== Fam129b protein (Fam129b) in Rattus norvegicus ==

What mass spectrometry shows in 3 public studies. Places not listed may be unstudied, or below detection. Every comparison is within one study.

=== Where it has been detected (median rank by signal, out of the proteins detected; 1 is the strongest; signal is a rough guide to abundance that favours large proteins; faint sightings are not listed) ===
- Sertoli cells  #1700 of 4400 (1 study)
- cerebral cortex  #2400 of 3900 (1 study)

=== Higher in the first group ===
- neonatal rat ventricular myocytes in culture; Tbx18 transduction vs GFP transduction: 2.3× (n=5)